Sus scrofa PARP4, Poly(ADP-ribose) polymerase family member 4

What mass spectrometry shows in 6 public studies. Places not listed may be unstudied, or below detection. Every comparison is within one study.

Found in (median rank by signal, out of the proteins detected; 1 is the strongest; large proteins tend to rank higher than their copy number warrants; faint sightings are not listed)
• proximal colon | no. 1600 of 3500 (1 study)
• cecum | no. 1800 of 3500 (1 study)
• anterior pituitary cells | no. 2600 of 6400 (1 study)
• jejunum | no. 2100 of 3500 (1 study)
• distal colon | no. 2000 of 3200 (1 study)
• stomach pylorus | no. 2000 of 3000 (1 study)
• lung | no. 2500 of 4600 (1 study)
• lung | no. 4000 of 6100 (1 study)
• pancreatic ductal organoids | no. 4800 of 8300 (1 study)
• pancreas | no. 4400 of 6900 (1 study)